## Compounds identified in carrot juice (Daucus carota) by LC-MS/MS

Carrot juice was extracted with ethanol and analysed by reversed-phase liquid chromatography with tandem mass spectrometry in positive ion mode. Compounds were named by matching their fragmentation spectra against reference libraries, so the list holds only what matched well, not the full chemistry of the juice.

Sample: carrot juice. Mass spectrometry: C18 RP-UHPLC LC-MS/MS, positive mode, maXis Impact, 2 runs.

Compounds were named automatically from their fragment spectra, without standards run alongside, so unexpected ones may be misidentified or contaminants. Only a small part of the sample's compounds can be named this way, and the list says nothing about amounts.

| metabolite | runs identified in |
| --- | --- |
| Tryptophan | 2/2 |
| Tyrosine | 2/2 |
| Histidine | 1/2 |
| Phenylalanine | 1/2 |
| Secoisolariciresinol | 1/2 |

Most of the matches are free aromatic and basic amino acids, which are common in pressed vegetable juices. Secoisolariciresinol is a plant lignan.